== PA14_28280 (Putative phenazine biosynthesis protein, PhzF family) in Pseudomonas aeruginosa ==

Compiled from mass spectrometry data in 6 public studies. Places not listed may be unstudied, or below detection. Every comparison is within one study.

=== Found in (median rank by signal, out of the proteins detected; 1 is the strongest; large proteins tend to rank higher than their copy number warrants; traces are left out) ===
- pellicle biofilm | rank 630 of 1800 (1 study)
- cultured cells | rank 1100 of 2600 (6 studies, 580 to 2200)

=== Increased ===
- Pseudomonas aeruginosa UCBPP-PA14 cells in MOPS minimal medium; nutrient-replete growth vs 48 h nitrogen starvation: 3.4× (n=4)